# TGGT1_214180, ENTH domain-containing protein, Toxoplasma gondii [S7W5J5]

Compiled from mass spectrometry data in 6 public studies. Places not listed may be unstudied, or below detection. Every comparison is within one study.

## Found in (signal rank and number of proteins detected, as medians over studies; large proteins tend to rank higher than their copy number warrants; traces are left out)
tachyzoites; #1400 of 4400 (3 studies, 1200 to 2000)
cultured cells; #1300 of 2600 (1 study)

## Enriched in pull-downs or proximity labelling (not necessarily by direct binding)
streptavidin pull-downs from Toxoplasma gondii RH tachyzoites grown in human fibroblasts | FRM1-TurboID biotinylation vs parental strain without TurboID | quantified only in FRM1-TurboID (n=3)
streptavidin pull-downs of biotinylated proteins from Toxoplasma gondii RH tachyzoites | TgTEP-TurboID vs wild type, 30 min biotin | 28× (n=3)